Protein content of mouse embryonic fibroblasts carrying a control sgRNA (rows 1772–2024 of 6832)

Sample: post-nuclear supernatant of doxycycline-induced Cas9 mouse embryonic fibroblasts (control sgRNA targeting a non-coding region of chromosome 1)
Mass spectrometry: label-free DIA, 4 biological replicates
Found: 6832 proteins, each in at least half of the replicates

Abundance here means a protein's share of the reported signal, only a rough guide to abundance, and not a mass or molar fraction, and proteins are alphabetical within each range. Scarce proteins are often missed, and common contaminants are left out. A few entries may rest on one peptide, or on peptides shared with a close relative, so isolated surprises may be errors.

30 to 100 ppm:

| gene name | name |
| --- | --- |
| Acsl5 | Long-chain-fatty-acid--CoA ligase 5 |
| Actr1b | Beta-centractin |
| Adam15 | Disintegrin and metalloproteinase domain-containing protein 15 |
| Afdn | Afadin |
| Afg3l2 | Mitochondrial inner membrane m-AAA protease component AFG3L2 |
| Agfg1 | Arf-GAP domain and FG repeat-containing protein 1 |
| Agps | Alkyldihydroxyacetonephosphate synthase, peroxisomal |
| Ahr | Aryl hydrocarbon receptor |
| Akt1 | RAC-alpha serine/threonine-protein kinase |
| Aldh16a1 | Aldehyde dehydrogenase family 16 member A1 |
| Aldh3a2 | Aldehyde dehydrogenase family 3 member A2 |
| Ankfy1 | Rabankyrin-5 |
| Ap1m1 | AP-1 complex subunit mu-1 |
| Ap2a1 | AP-2 complex subunit alpha-1 |
| Ap3m1 | AP-3 complex subunit mu-1 |
| Apeh | Acylamino-acid-releasing enzyme |
| Arhgap10 | Rho GTPase-activating protein 10 |
| Arid1a | AT-rich interactive domain-containing protein 1A |
| Atad1 | Outer mitochondrial transmembrane helix translocase |
| Atox1 | Copper transport protein ATOX1 |
| Atp5mj | ATP synthase F(0) complex subunit j, mitochondrial |
| Atp6v0c | V-type proton ATPase 16 kDa proteolipid subunit c |
| Atxn2 | Ataxin-2 |
| Bag2 | BAG family molecular chaperone regulator 2 |
| Bcas2 | Pre-mRNA-splicing factor SPF27 |
| Bloc1s5 | Biogenesis of lysosome-related organelles complex 1 subunit 5 |
| Bpnt1 | 3'(2'),5'-bisphosphate nucleotidase 1 |
| Btf3l4 | Transcription factor BTF3 homolog 4 |
| Bud31 | Protein BUD31 homolog |
| C1d | Nuclear nucleic acid-binding protein C1D |
| Cc2d1b | Coiled-coil and C2 domain-containing protein 1B |
| Ccdc25 | Coiled-coil domain-containing protein 25 |
| Ccdc6 | Coiled-coil domain-containing protein 6 |
| Ccn1 | CCN family member 1 |
| Cd2ap | CD2-associated protein |
| Cdipt | CDP-diacylglycerol--inositol 3-phosphatidyltransferase |
| Cdk7 | Cyclin-dependent kinase 7 |
| Cdk9 | Cyclin-dependent kinase 9 |
| Cdv3 | Protein CDV3 |
| Chmp3 | Charged multivesicular body protein 3 |
| Clns1a | Methylosome subunit pICln |
| Cnot6l | CCR4-NOT transcription complex subunit 6-like |
| Creld2 | Protein disulfide isomerase Creld2 |
| Cspg4 | Chondroitin sulfate proteoglycan 4 |
| Ctnnb1 | Catenin beta-1 |
| Cul7 | Cullin-7 |
| Dbnl | Drebrin-like protein |
| Dctn1 | Dynactin subunit 1 |
| Dctn3 | Dynactin subunit 3 |
| Dctn4 | Dynactin subunit 4 |
| Ddr2 | Discoidin domain-containing receptor 2 |
| Ddx20 | Probable ATP-dependent RNA helicase DDX20 |
| Degs1 | Sphingolipid delta(4)-desaturase DES1 |
| Denr | Density-regulated protein |
| Dhrs1 | Dehydrogenase/reductase SDR family member 1 |
| Dhrs7b | Dehydrogenase/reductase SDR family member 7B |
| Dhx29 | ATP-dependent RNA helicase DHX29 |
| Dhx36 | ATP-dependent DNA/RNA helicase DHX36 |
| Dimt1 | Dimethyladenosine transferase |
| Dkc1 | H/ACA ribonucleoprotein complex subunit DKC1 |
| Dlg1 | Disks large homolog 1 |
| Dlgap5 | Disks large-associated protein 5 |
| Dnajb1 | DnaJ homolog subfamily B member 1 |
| Dnajc11 | DnaJ homolog subfamily C member 11 |
| Ecpas | Proteasome adapter and scaffold protein ECM29 |
| Eea1 | Early endosome antigen 1 |
| Eif2b3 | Translation initiation factor eIF2B subunit gamma |
| Elac2 | Zinc phosphodiesterase ELAC protein 2 |
| Eloc | Elongin-C |
| Erh | Enhancer of rudimentary homolog |
| Ethe1 | Persulfide dioxygenase ETHE1, mitochondrial |
| Exosc4 | Exosome complex component RRP41 |
| F3 | Tissue factor |
| Fam107b | Protein FAM107B |
| Fis1 | Mitochondrial fission 1 protein |
| Fkbp15 | FK506-binding protein 15 |
| Fkbp5 | Peptidyl-prolyl cis-trans isomerase FKBP5 |
| Galnt2 | Polypeptide N-acetylgalactosaminyltransferase 2 |
| Gclm | Glutamate--cysteine ligase regulatory subunit |
| Gm58354 | Solute carrier family 35 member A4 |
| Gmppb | Mannose-1-phosphate guanylyltransferase catalytic subunit beta |
| Gnaq | Guanine nucleotide-binding protein G(q) subunit alpha |
| Gnb1 | Guanine nucleotide-binding protein G(I)/G(S)/G(T) subunit beta-1 |
| Gnl2 | Nucleolar GTP-binding protein 2 |
| Gpt2 | Alanine aminotransferase 2 |
| Grb2 | Growth factor receptor-bound protein 2 |
| Grhpr | Glyoxylate reductase/hydroxypyruvate reductase |
| Gtf3c2 | General transcription factor 3C polypeptide 2 |
| Gtf3c4 | General transcription factor 3C polypeptide 4 |
| Gtpbp4 | GTP-binding protein 4 |
| Gulp1 | PTB domain-containing engulfment adapter protein 1 |
| Hacd2 | Very-long-chain (3R)-3-hydroxyacyl-CoA dehydratase 2 |
| Hccs | Holocytochrome c-type synthase |
| Hnrnph2 | Heterogeneous nuclear ribonucleoprotein H2 |
| Hnrnpr | Heterogeneous nuclear ribonucleoprotein R |
| Hpcal1 | Hippocalcin-like protein 1 |
| Hspa13 | Heat shock 70 kDa protein 13 |
| Hspg2 | Basement membrane-specific heparan sulfate proteoglycan core protein |
| Idi1 | Isopentenyl-diphosphate Delta-isomerase 1 |
| Ilkap | Integrin-linked kinase-associated serine/threonine phosphatase 2C |
| Ino80 | Chromatin-remodeling ATPase INO80 |
| Irgm1 | Immunity-related GTPase family M protein 1 |
| Ist1 | IST1 homolog |
| Kdm1a | Lysine-specific histone demethylase 1A |
| Klc1 | Kinesin light chain 1 |
| Knop1 | Lysine-rich nucleolar protein 1 |
| Lsm14a | Protein LSM14 homolog A |
| Lss | Lanosterol synthase |
| Luzp1 | Leucine zipper protein 1 |
| Map4k5 | Mitogen-activated protein kinase kinase kinase kinase 5 |
| Mat2b | Methionine adenosyltransferase 2 subunit beta |
| Matr3 | Matrin-3 |
| Mesd | LRP chaperone MESD |
| Mfge8 | Lactadherin |
| Mgat2 | Alpha-1,6-mannosyl-glycoprotein 2-beta-N-acetylglucosaminyltransferase |
| Mmut | Methylmalonyl-CoA mutase, mitochondrial |
| Mob4 | MOB-like protein phocein |
| Morf4l2 | Mortality factor 4-like protein 2 |
| Mrpl11 | Large ribosomal subunit protein uL11m |
| Mrpl24 | Large ribosomal subunit protein uL24m |
| Mrpl38 | Large ribosomal subunit protein mL38 |
| Mrpl46 | Large ribosomal subunit protein mL46 |
| Mrps16 | Small ribosomal subunit protein bS16m |
| Mrps17 | Small ribosomal subunit protein uS17m |
| Mrps23 | Small ribosomal subunit protein mS23 |
| Mrps5 | Small ribosomal subunit protein uS5m |
| Msto1 | Protein misato homolog 1 |
| Mtx1 | Metaxin-1 |
| Naa16 | N-alpha-acetyltransferase 16, NatA auxiliary subunit |
| Nae1 | NEDD8-activating enzyme E1 regulatory subunit |
| Ndufa5 | NADH dehydrogenase [ubiquinone] 1 alpha subcomplex subunit 5 |
| Ndufa7 | NADH dehydrogenase [ubiquinone] 1 alpha subcomplex subunit 7 |
| Ndufb9 | NADH dehydrogenase [ubiquinone] 1 beta subcomplex subunit 9 |
| Ndufs5 | NADH dehydrogenase [ubiquinone] iron-sulfur protein 5 |
| Ndufv2 | NADH dehydrogenase [ubiquinone] flavoprotein 2, mitochondrial |
| Nemf | Ribosome quality control complex subunit NEMF |
| Nfib | Nuclear factor 1 B-type |
| Nisch | Nischarin |
| Nln | Neurolysin, mitochondrial |
| Nrp2 | Neuropilin-2 |
| Nt5c | 5'(3')-deoxyribonucleotidase, cytosolic type |
| Nup107 | Nuclear pore complex protein Nup107 |
| Nup43 | Nucleoporin Nup43 |
| Nup85 | Nuclear pore complex protein Nup85 |
| Nutf2 | Nuclear transport factor 2 |
| Ogfr | Opioid growth factor receptor |
| Osbpl9 | Oxysterol-binding protein-related protein 9 |
| Ostc | Oligosaccharyltransferase complex subunit OSTC |
| Pafah1b3 | Platelet-activating factor acetylhydrolase IB subunit alpha1 |
| Pawr | PRKC apoptosis WT1 regulator protein |
| Pbdc1 | Protein PBDC1 |
| Pbk | Lymphokine-activated killer T-cell-originated protein kinase |
| Pepd | Xaa-Pro dipeptidase |
| Phldb1 | Pleckstrin homology-like domain family B member 1 |
| Pigs | GPI-anchor transamidase component PIGS |
| Plod2 | Procollagen-lysine,2-oxoglutarate 5-dioxygenase 2 |
| Poglut2 | Protein O-glucosyltransferase 2 |
| Poldip2 | Polymerase delta-interacting protein 2 |
| Polr2e | DNA-directed RNA polymerases I, II, and III subunit RPABC1 |
| Pon2 | Serum paraoxonase/arylesterase 2 |
| Ppih | Peptidyl-prolyl cis-trans isomerase H |
| Ppm1g | Protein phosphatase 1G |
| Ppp1r14b | Protein phosphatase 1 regulatory subunit 14B |
| Ppp1r18 | Phostensin |
| Ppp2r5c | Serine/threonine-protein phosphatase 2A 56 kDa regulatory subunit gamma isoform |
| Prkag1 | 5'-AMP-activated protein kinase subunit gamma-1 |
| Prpf4 | U4/U6 small nuclear ribonucleoprotein Prp4 |
| Prpsap1 | Phosphoribosyl pyrophosphate synthase-associated protein 1 |
| Ptcd3 | Small ribosomal subunit protein mS39 |
| Ptgfrn | Prostaglandin F2 receptor negative regulator |
| Ptms | Parathymosin |
| Ptpn23 | Tyrosine-protein phosphatase non-receptor type 23 |
| Purb | Transcriptional regulator protein Pur-beta |
| Qki | KH domain-containing RNA-binding protein QKI |
| Rab3gap2 | Rab3 GTPase-activating protein non-catalytic subunit |
| Rab9a | Ras-related protein Rab-9A |
| Rabgap1 | Rab GTPase-activating protein 1 |
| Rabl6 | Rab-like protein 6 |
| Rad50 | DNA repair protein RAD50 |
| Rap2a | Ras-related protein Rap-2a |
| Rasa3 | Ras GTPase-activating protein 3 |
| Rbbp6 | E3 ubiquitin-protein ligase RBBP6 |
| Rbm10 | RNA-binding protein 10 |
| Rbm17 | Splicing factor 45 |
| Rcn3 | Reticulocalbin-3 |
| Rpap3 | RNA polymerase II-associated protein 3 |
| Rprd1b | Regulation of nuclear pre-mRNA domain-containing protein 1B |
| Rras | Ras-related protein R-Ras |
| Rtf1 | RNA polymerase-associated protein RTF1 homolog |
| Scaf8 | SR-related and CTD-associated factor 8 |
| Scamp4 | Secretory carrier-associated membrane protein 4 |
| Sec16a | Protein transport protein Sec16A |
| Sec62 | Translocation protein SEC62 |
| Sf3a2 | Splicing factor 3A subunit 2 |
| Sin3a | Paired amphipathic helix protein Sin3a |
| Slc25a1 | Tricarboxylate transport protein, mitochondrial |
| Slc25a10 | Mitochondrial dicarboxylate carrier |
| Slc25a13 | Electrogenic aspartate/glutamate antiporter SLC25A13, mitochondrial |
| Smu1 | WD40 repeat-containing protein SMU1 |
| Snw1 | SNW domain-containing protein 1 |
| Snx12 | Sorting nexin-12 |
| Snx18 | Sorting nexin-18 |
| Sorbs3 | Vinexin |
| Spag7 | Sperm-associated antigen 7 |
| Srp14 | Signal recognition particle 14 kDa protein |
| Srp9 | Signal recognition particle 9 kDa protein |
| Srpk1 | SRSF protein kinase 1 |
| Stk3 | Serine/threonine-protein kinase 3 |
| Stmn2 | Stathmin-2 |
| Stom | Stomatin |
| Strn3 | Striatin-3 |
| Stx7 | Syntaxin-7 |
| Stxbp1 | Syntaxin-binding protein 1 |
| Sumo1 | Small ubiquitin-related modifier 1 |
| SWISS-PROT:P35908 |  |
| Tax1bp3 | Tax1-binding protein 3 |
| Tcf25 | Ribosome quality control complex subunit TCF25 |
| Tmem126a | Transmembrane protein 126A |
| Tmem167a | Protein kish-A |
| Tmod3 | Tropomodulin-3 |
| Tmtc3 | Protein O-mannosyl-transferase TMTC3 |
| Tmx2 | Thioredoxin-related transmembrane protein 2 |
| Tomm22 | Mitochondrial import receptor subunit TOM22 homolog |
| Tpp1 | Tripeptidyl-peptidase 1 |
| Trir | Telomerase RNA component interacting RNase |
| Trnt1 | CCA tRNA nucleotidyltransferase 1, mitochondrial |
| Tsfm | Elongation factor Ts, mitochondrial |
| Tspo | Translocator protein |
| Tst | Thiosulfate sulfurtransferase |
| Txlna | Alpha-taxilin |
| Txndc17 | Thioredoxin domain-containing protein 17 |
| Tyms | Thymidylate synthase |
| Uap1 | UDP-N-acetylhexosamine pyrophosphorylase |
| Uba3 | NEDD8-activating enzyme E1 catalytic subunit |
| Ube2z | Ubiquitin-conjugating enzyme E2 Z |
| Ube3a | Ubiquitin-protein ligase E3A |
| Ubqln1 | Ubiquilin-1 |
| Ubqln2 | Ubiquilin-2 |
| Ubr5 | E3 ubiquitin-protein ligase UBR5 |
| Uck1 | Uridine-cytidine kinase 1 |
| Uhrf1 | E3 ubiquitin-protein ligase UHRF1 |
| Usp47 | Ubiquitin carboxyl-terminal hydrolase 47 |
| Vamp7 | Vesicle-associated membrane protein 7 |
| Wac | WW domain-containing adapter protein with coiled-coil |
| Wapl | Wings apart-like protein homolog |
| Wasf2 | Actin-binding protein WASF2 |
| Wdhd1 | WD repeat and HMG-box DNA-binding protein 1 |
| Wdr33 | pre-mRNA 3' end processing protein WDR33 |
| Xpo4 | Exportin-4 |
| Xpot | Exportin-T |
| Xrcc6 | X-ray repair cross-complementing protein 6 |
| Ythdf1 | YTH domain-containing family protein 1 |
| Zwilch | Protein zwilch homolog |